# Heart proteome of Alpk3 W1538X mutant mice versus wild type

ALPK3 is a muscle-specific alpha kinase at the sarcomere, and truncating variants in its gene cause severe cardiomyopathy in humans. Alpk3 W1538X knock-in mice carry such a truncation. Here, mutant mice received a control AAV9 vector at six weeks of age and were compared with untreated wild-type mice, with hearts collected at 18 weeks.

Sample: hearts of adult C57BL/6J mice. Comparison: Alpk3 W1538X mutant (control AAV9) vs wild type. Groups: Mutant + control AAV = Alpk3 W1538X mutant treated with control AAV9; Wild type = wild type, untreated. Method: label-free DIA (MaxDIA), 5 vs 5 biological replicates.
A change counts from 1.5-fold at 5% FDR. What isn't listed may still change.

Of 5862 proteins compared, 82 were higher and 69 lower in “Mutant + control AAV” than in “Wild type”.

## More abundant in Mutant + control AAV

| gene | accession | name | fold change | same direction in |
| --- | --- | --- | --- | --- |
| Myo9a | Q8C170 | Unconventional myosin-IXa | 29x | 4/4 |
| Myh7 | Q91Z83 | Myosin-7 | 22x | 5/5 |
| Calcoco1 | Q8CGU1 | Calcium-binding and coiled-coil domain-containing protein 1 | 6.3x | 5/5 |
| Gsta1/Gsta2 | P13745 | Glutathione S-transferase A1 | 5.5x | 5/5 |
| Prps1 | Q9D7G0 | Ribose-phosphate pyrophosphokinase 1 | 4.1x | 5/5 |
| Hspb3 | Q9QZ57 | Heat shock protein beta-3 | 3.8x | 5/5 |
| Dync2i2 | Q5U4F6 | Cytoplasmic dynein 2 intermediate chain 2 | 3.6x | 5/5 |
| Prps2 | Q9CS42 | Ribose-phosphate pyrophosphokinase 2 | 3.4x | 5/5 |
| Prpsap1 | Q9D0M1 | Phosphoribosyl pyrophosphate synthase-associated protein 1 | 3.2x | 5/5 |
| Eppk1 | Q8R0W0 | Epiplakin | 3.1x | 5/5 |
| Prpsap2 | Q8R574 | Phosphoribosyl pyrophosphate synthase-associated protein 2 | 3x | 5/5 |
| Myh4 | Q5SX39 | Myosin-4 | 2.8x | 5/5 |
| Ankrd1 | Q9CR42 | Ankyrin repeat domain-containing protein 1 | 2.8x | 5/5 |
| Hspb2 | Q99PR8 | Heat shock protein beta-2 | 2.8x | 5/5 |
| Ivns1abp | Q920Q8 | Influenza virus NS1A-binding protein homolog | 2.6x | 5/5 |
| Abra | Q8BUZ1 | Actin-binding Rho-activating protein | 2.5x | 5/5 |
| Usp13 | Q5BKP2 | Ubiquitin carboxyl-terminal hydrolase 13 | 2.4x | 5/5 |
| Ankrd52 | Q8BTI7 | Serine/threonine-protein phosphatase 6 regulatory ankyrin repeat subunit C | 2.4x | 5/5 |
| Stk11ip | Q3TAA7 | Serine/threonine-protein kinase 11-interacting protein | 2.4x | 4/4 |
| Kpna1 | Q60960 | Importin subunit alpha-5 | 2.3x | 5/5 |
| Tmem47 | Q9JJG6 | Transmembrane protein 47 | 2.3x | 5/5 |
| Klhl40 | Q9D783 | Kelch-like protein 40 | 2.3x | 5/5 |
| Pcbp4 | P57724 | Poly(rC)-binding protein 4 | 2.2x | 5/5 |
| Orc1 | Q9Z1N2 | Origin recognition complex subunit 1 | 2.1x | 5/5 |
| Clp1 | Q99LI9 | Polyribonucleotide 5'-hydroxyl-kinase Clp1 | 2.1x | 5/5 |
| Trim16 | Q99PP9 | Tripartite motif-containing protein 16 | 2.1x | 5/5 |
| Srpk3 | Q9Z0G2 | SRSF protein kinase 3 | 2x | 5/5 |
| Mgst1 | Q91VS7 | Microsomal glutathione S-transferase 1 | 2x | 5/5 |
| Klhl41 | A2AUC9 | Kelch-like protein 41 | 2x | 5/5 |
| Kpna4 | O35343 | Importin subunit alpha-3 | 2x | 5/5 |
| Myl6b | Q8CI43 | Myosin light chain 6B | 2x | 5/5 |
| Ppm1e | Q80TL0 | Protein phosphatase 1E | 2x | 5/5 |
| Myot | Q9JIF9 | Myotilin | 1.9x | 5/5 |
| Akr1b8 | P45377 | Aldose reductase-related protein 2 | 1.9x | 5/5 |
| Actr3b | Q641P0 | Actin-related protein 3B | 1.8x | 5/5 |
| Nudt14 | Q9D142 | Uridine diphosphate glucose pyrophosphatase NUDT14 | 1.8x | 5/5 |
| Kpnb1 | P70168 | Importin subunit beta-1 | 1.8x | 5/5 |
| Ddc | O88533 | Aromatic-L-amino-acid decarboxylase | 1.8x | 5/5 |
| Fbxo21 | Q8VDH1 | F-box only protein 21 | 1.8x | 5/5 |
| Abtb1 | Q99LJ2 | Ankyrin repeat and BTB/POZ domain-containing protein 1 | 1.8x | 5/5 |
| Otulin | Q3UCV8 | Ubiquitin thioesterase otulin | 1.8x | 5/5 |
| Ggact | Q923B0 | Gamma-glutamylaminecyclotransferase | 1.8x | 5/5 |
| Nudt18 | Q3U2V3 | 8-oxo-dGDP phosphatase NUDT18 | 1.8x | 5/5 |
| Dph5 | Q9CWQ0 | Diphthine methyl ester synthase | 1.7x | 5/5 |
| Kpna6 | O35345 | Importin subunit alpha-7 | 1.7x | 5/5 |
| Aox1 | O54754 | Aldehyde oxidase 1 | 1.7x | 5/5 |
| Fbxo3 | Q9DC63 | F-box only protein 3 | 1.7x | 5/5 |
| Cryzl2 | Q3UNZ8 | Quinone oxidoreductase-like protein 2 | 1.7x | 5/5 |
| Rptor | Q8K4Q0 | Regulatory-associated protein of mTOR | 1.7x | 5/5 |
| Adprhl1 | A0A0N4SVK8 | ADP-ribosylhydrolase like 1 | 1.7x | 5/5 |
| Wdr77 | Q99J09 | Methylosome protein WDR77 | 1.6x | 5/5 |
| Fhip1a | Q505K2 | FHF complex subunit HOOK-interacting protein 1A | 1.6x | 5/5 |
| Lgals1 | P16045 | Galectin-1 | 1.6x | 5/5 |
| Comt | O88587 | Catechol O-methyltransferase | 1.6x | 5/5 |
| Asb2 | Q8K0L0 | Ankyrin repeat and SOCS box protein 2 | 1.6x | 5/5 |
| Gstm4 | Q8R5I6 | Glutathione S-transferase Mu 4 | 1.6x | 5/5 |
| Elp3 | Q9CZX0 | Elongator complex protein 3 | 1.6x | 5/5 |
| Dhrs7c | Q8CHS7 | Dehydrogenase/reductase SDR family member 7C | 1.6x | 5/5 |
| Dhps | Q3TXU5 | Deoxyhypusine synthase | 1.6x | 5/5 |
| Ankle2 | Q6P1H6 | Ankyrin repeat and LEM domain-containing protein 2 | 1.6x | 5/5 |
| Clip1 | Q922J3 | CAP-Gly domain-containing linker protein 1 | 1.6x | 5/5 |
| Obsl1 | D3YYU8 | Obscurin-like protein 1 | 1.6x | 5/5 |
| Kpna3 | O35344 | Importin subunit alpha-4 | 1.6x | 5/5 |
| Sms | P97355 | Spermine synthase | 1.6x | 5/5 |
| Slmap | Q3URD3 | Sarcolemmal membrane-associated protein | 1.6x | 5/5 |
| Fhod3 | Q76LL6 | FH1/FH2 domain-containing protein 3 | 1.6x | 5/5 |
| Rnf207 | Q3V3A7 | RING finger protein 207 | 1.6x | 5/5 |
| Bloc1s2 | Q9CWG9 | Biogenesis of lysosome-related organelles complex 1 subunit 2 | 1.6x | 5/5 |
| Syngr1 | O55100 | Synaptogyrin-1 | 1.6x | 5/5 |
| Styxl2 | Q148W8 | Serine/threonine/tyrosine-interacting-like protein 2 | 1.6x | 5/5 |
| Chpt1 | Q8C025 | Cholinephosphotransferase 1 | 1.5x | 5/5 |
| Prkg1 | P0C605 | cGMP-dependent protein kinase 1 | 1.5x | 5/5 |
| Mlf2 | Q99KX1 | Myeloid leukemia factor 2 | 1.5x | 4/5 |
| Arhgef10l | A2AWP8 | Rho guanine nucleotide exchange factor 10-like protein | 1.5x | 5/5 |
| Map3k4 | O08648 | Mitogen-activated protein kinase kinase kinase 4 | 1.5x | 5/5 |
| Dnajb5 | O89114 | DnaJ homolog subfamily B member 5 | 1.5x | 5/5 |
| Sdcbp | O08992 | Syntenin-1 | 1.5x | 5/5 |
| Klhl31 | Q8BWA5 | Kelch-like protein 31 | 1.5x | 5/5 |
| Khk | P97328 | Ketohexokinase | 1.5x | 5/5 |
| Dctn5 | Q9QZB9 | Dynactin subunit 5 | 1.5x | 5/5 |
| Ipo7 | Q9EPL8 | Importin-7 | 1.5x | 5/5 |
| Lhpp | Q9D7I5 | Phospholysine phosphohistidine inorganic pyrophosphate phosphatase | 1.5x | 5/5 |

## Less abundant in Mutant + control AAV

| gene name | protein id | protein name | fold change | same direction in |
| --- | --- | --- | --- | --- |
| Tmem259 | Q8CIV2 | Membralin | 7.4x | 4/4 |
| Gp9 | O88186 | Platelet glycoprotein IX | 7x | 4/4 |
| Adam17 | Q9Z0F8 | Disintegrin and metalloproteinase domain-containing protein 17 | 5.6x | 5/5 |
| Mre11 | Q61216 | Double-strand break repair protein MRE11 | 3.8x | 4/4 |
| Fhl2 | O70433 | Four and a half LIM domains protein 2 | 3.8x | 5/5 |
| Ca3 | P16015 | Carbonic anhydrase 3 | 3.3x | 5/5 |
| Pcsk6 | E9Q4D0 | Proprotein convertase subtilisin/kexin type 6 | 3.2x | 5/5 |
| Hmgn2 | P09602 | Non-histone chromosomal protein HMG-17 | 2.8x | 5/5 |
| Dhrsx | Q8VBZ0 | Polyprenol dehydrogenase | 2.7x | 5/5 |
| Aldob | Q91Y97 | Fructose-bisphosphate aldolase B | 2.6x | 5/5 |
| Fga | E9PV24 | Fibrinogen alpha chain | 2.5x | 5/5 |
| Snca | O55042 | Alpha-synuclein | 2.4x | 5/5 |
| Ndrg4 | Q8BTG7 | Protein NDRG4 | 2.3x | 5/5 |
| Hbb-bh1/Hbb-bh0 | P04444 | Hemoglobin subunit beta-H1 | 2.3x | 5/5 |
| Znf768 | Q8R0T2 | Zinc finger protein 768 | 2.2x | 5/5 |
| Rab3c | P62823 | Ras-related protein Rab-3C | 2.2x | 4/4 |
| L1cam | P11627 | Neural cell adhesion molecule L1 | 2.1x | 5/5 |
| Add2 | Q9QYB8 | Beta-adducin | 2x | 5/5 |
| Arap1 | Q4LDD4 | Arf-GAP with Rho-GAP domain, ANK repeat and PH domain-containing protein 1 | 1.9x | 5/5 |
| Mbl2 | P41317 | Mannose-binding protein C | 1.9x | 5/5 |
| Las1l | A2BE28 | Ribosomal biogenesis protein LAS1L | 1.8x | 5/5 |
| Gpkow | Q56A08 | G-patch domain and KOW motifs-containing protein | 1.8x | 5/5 |
| Dclk1 | Q9JLM8 | Serine/threonine-protein kinase DCLK1 | 1.8x | 5/5 |
| Slc25a29 | Q8BL03 | Mitochondrial basic amino acids transporter | 1.8x | 5/5 |
| Stx2 | Q00262 | Syntaxin-2 | 1.8x | 5/5 |
| Ndufab1 | Q9CR21 | Acyl carrier protein, mitochondrial | 1.7x | 5/5 |
| Myl9 | Q9CQ19 | Myosin regulatory light polypeptide 9 | 1.7x | 5/5 |
| Cox5b | P19536 | Cytochrome c oxidase subunit 5B, mitochondrial | 1.7x | 5/5 |
| Hacd1 | Q9QY80 | Very-long-chain (3R)-3-hydroxyacyl-CoA dehydratase 1 | 1.7x | 5/5 |
| S100a4 | P07091 | Protein S100-A4 | 1.6x | 5/5 |
| Ppp1r9b | Q6R891 | Neurabin-2 | 1.6x | 5/5 |
| Gpd2 | Q64521 | Glycerol-3-phosphate dehydrogenase, mitochondrial | 1.6x | 5/5 |
| Mecr | Q9DCS3 | Enoyl-[acyl-carrier-protein] reductase, mitochondrial | 1.6x | 5/5 |
| Fn1 | P11276 | Fibronectin | 1.6x | 5/5 |
| Cox5a | P12787 | Cytochrome c oxidase subunit 5A, mitochondrial | 1.6x | 5/5 |
| Sfxn1 | Q99JR1 | Sideroflexin-1 | 1.6x | 5/5 |
| F13b | Q07968 | Coagulation factor XIII B chain | 1.6x | 5/5 |
| Pdlim7 | Q3TJD7 | PDZ and LIM domain protein 7 | 1.6x | 5/5 |
| Hsd17b7 | O88736 | 3-keto-steroid reductase/17-beta-hydroxysteroid dehydrogenase 7 | 1.6x | 5/5 |
| Pzp | Q61838 | Pregnancy zone protein | 1.6x | 5/5 |
| Wars2 | Q9CYK1 | Tryptophan--tRNA ligase, mitochondrial | 1.6x | 5/5 |
| Aldh5a1 | Q8BWF0 | Succinate-semialdehyde dehydrogenase, mitochondrial | 1.6x | 5/5 |
| Igkv12-41 | P01635 | Immunoglobulin kappa chain variable 12-41 | 1.6x | 5/5 |
| Gtf3c2 | Q8BL74 | General transcription factor 3C polypeptide 2 | 1.6x | 5/5 |
| Serpinf2 | Q61247 | Alpha-2-antiplasmin | 1.6x | 5/5 |
| Mustn1 | Q99JI1 | Musculoskeletal embryonic nuclear protein 1 | 1.6x | 5/5 |
| Cox7a2 | P48771 | Cytochrome c oxidase subunit 7A2, mitochondrial | 1.6x | 5/5 |
| Eml4 | Q3UMY5 | Echinoderm microtubule-associated protein-like 4 | 1.6x | 5/5 |
| Ebp | P70245 | 3-beta-hydroxysteroid-Delta(8),Delta(7)-isomerase | 1.6x | 5/5 |
| Afm | O89020 | Afamin | 1.6x | 5/5 |
| Mecp2 | Q9Z2D6 | Methyl-CpG-binding protein 2 | 1.6x | 5/5 |
| Apob | E9Q414 | Apolipoprotein B-100 | 1.5x | 5/5 |
| Prodh | Q9WU79 | Proline dehydrogenase 1, mitochondrial | 1.5x | 5/5 |
| Cox15 | Q8BJ03 | Heme A synthase COX15 | 1.5x | 5/5 |
| Dmxl2 | Q8BPN8 | DmX-like protein 2 | 1.5x | 5/5 |
| Lcat | P16301 | Phosphatidylcholine-sterol acyltransferase | 1.5x | 5/5 |
| Tpm3-rs7 | D3Z2H9 | Tropomyosin 3, related sequence 7 | 1.5x | 5/5 |
| Frmd5 | Q6P5H6 | FERM domain-containing protein 5 | 1.5x | 5/5 |
| Tagln2 | Q9WVA4 | Transgelin-2 | 1.5x | 5/5 |
| Serpinb1a | Q9D154 | Leukocyte elastase inhibitor A | 1.5x | 5/5 |
| Sema4b | Q62179 | Semaphorin-4B | 1.5x | 5/5 |
| Tgfb1i1 | Q62219 | Transforming growth factor beta-1-induced transcript 1 protein | 1.5x | 5/5 |
| Metap1d | Q9CPW9 | Methionine aminopeptidase 1D, mitochondrial | 1.5x | 5/5 |
| Thbd | P15306 | Thrombomodulin | 1.5x | 5/5 |
| Mrpl27 | Q99N92 | Large ribosomal subunit protein bL27m | 1.5x | 5/5 |
| Capg | P24452 | Macrophage-capping protein | 1.5x | 5/5 |
| Oxa1l | Q8BGA9 | Mitochondrial inner membrane protein OXA1L | 1.5x | 5/5 |
| Cyct | P00015 | Cytochrome c, testis-specific | 1.5x | 5/5 |
| Tnni3 | P48787 | Troponin I, cardiac muscle | 1.5x | 5/5 |

Beta-myosin heavy chain (Myh7), a fetal isoform induced in cardiac stress and hypertrophy, rises strongly in mutant hearts, along with the stress-responsive Ankrd1, the small heat shock proteins Hspb2 and Hspb3, and the muscle Kelch proteins Klhl40 and Klhl41. Enzymes of phosphoribosyl pyrophosphate synthesis (Prps1, Prps2 and their associated proteins) are also raised. Some of the proteins that are lower, such as fibrinogen and platelet glycoprotein IX, come from blood and may partly reflect differences in blood content.